## Clostridioides difficile glmU, Bifunctional protein GlmU [Q181B4]

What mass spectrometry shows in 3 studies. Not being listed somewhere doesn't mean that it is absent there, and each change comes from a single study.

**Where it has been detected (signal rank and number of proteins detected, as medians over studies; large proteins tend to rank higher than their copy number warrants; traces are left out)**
- spores; #120 of 1100 (1 study)
- cultured cells (Clostridioides difficile with Agathobacter rectalis); #450 of 1700 (1 study)
- cultured cells; #630 of 1700 (2 studies, 520 to 730)

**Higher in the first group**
- co-culture with Agathobacter rectalis vs mono-culture, in Clostridioides difficile 630 grown anaerobically in mGAM medium: 1.9× (n=4)